# Uncharacterized protein At2g32170 (At2g32170) in Arabidopsis thaliana

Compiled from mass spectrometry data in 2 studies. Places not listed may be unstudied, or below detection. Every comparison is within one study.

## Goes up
72 h white light vs 0 h (etiolated) — whole seedlings of Arabidopsis thaliana Col-0 grown 3 days in the dark — 1.8-fold (n=3)
96 h white light vs 0 h (etiolated) — whole seedlings of Arabidopsis thaliana Col-0 grown 3 days in the dark — 1.7-fold (n=3)
carbon starvation vs control with carbon — Arabidopsis thaliana Col-0 plants — 1.7-fold (n=4)